Title: Os09g0569400, Cleavage and polyadenylation specificity factor subunit 2, Oryza sativa [Q652P4]

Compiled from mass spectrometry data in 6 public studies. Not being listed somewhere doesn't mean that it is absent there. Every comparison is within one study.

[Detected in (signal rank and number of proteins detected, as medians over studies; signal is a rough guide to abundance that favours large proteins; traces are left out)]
leaf (Oryza sativa with Magnaporthe oryzae) [rank 1000 of 2300 (1 study)]
leaf [rank 2400 of 6200 (5 studies, 660 to 7000)]
seedling [rank 2800 of 4200 (1 study)]